Bacillus subtilis rplW Large ribosomal subunit protein uL23

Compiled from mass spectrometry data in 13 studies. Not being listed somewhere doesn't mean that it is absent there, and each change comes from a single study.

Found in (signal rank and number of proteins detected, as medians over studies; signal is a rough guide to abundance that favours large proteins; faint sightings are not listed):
- cultured cells: no. 77 of 1700 (8 studies, middle half 58 to 200)
- spores: no. 260 of 1500 (2 studies, 190 to 320)
- spores and germinating cells: no. 430 of 1500 (1 study)

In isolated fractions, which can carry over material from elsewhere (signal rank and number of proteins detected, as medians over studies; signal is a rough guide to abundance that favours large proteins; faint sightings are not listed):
- cultured cells, soluble fraction: no. 96 of 1700 (1 study)
- cultured cells, cytosol: no. 83 of 930 (2 studies, 68 to 98)

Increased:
- 3% ethanol (60 min) vs untreated, in rsbRA/rsbS stop-codon strain — Bacillus subtilis PY79 cells with stop codons in rsbRA and rsbS and deletion of other stressosome components — 2-fold (n=3)

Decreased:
- 3% ethanol (60 min) vs untreated — Bacillus subtilis PY79 wild-type cells — 1.6-fold (n=3)
- 60 min at 54 °C vs before heat shock, wild type — Bacillus subtilis cultures grown in LB medium at 37 °C — 1.8-fold (n=3)
- 60 min at 54 °C vs before heat shock, ymcA deletion — Bacillus subtilis cultures grown in LB medium at 37 °C — 1.9-fold (n=3)
- transition phase vs late exponential phase, wild type — Bacillus subtilis 168 cells grown in LB — 2.7-fold (n=4)
- transition phase vs late exponential phase, ymcA deletion — Bacillus subtilis 168 cells grown in LB — 1.5-fold (n=4)